A0A6B0V6B7 Putative tropomyosin, Ixodes ricinus

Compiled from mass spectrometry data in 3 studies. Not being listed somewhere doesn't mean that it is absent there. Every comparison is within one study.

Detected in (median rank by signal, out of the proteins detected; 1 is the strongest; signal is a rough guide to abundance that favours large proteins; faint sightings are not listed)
- midgut; no. 42 of 310 (2 studies, 35 to 48)
- eggs; no. 98 of 210 (1 study)

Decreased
- egg clutches of Ixodes ricinus females; arginine kinase RNAi knockdown vs GFP control RNAi: 8.9× (n=3)
- midgut of Ixodes ricinus nymphs; blood feeding vs serum feeding: 2.6× (n=3)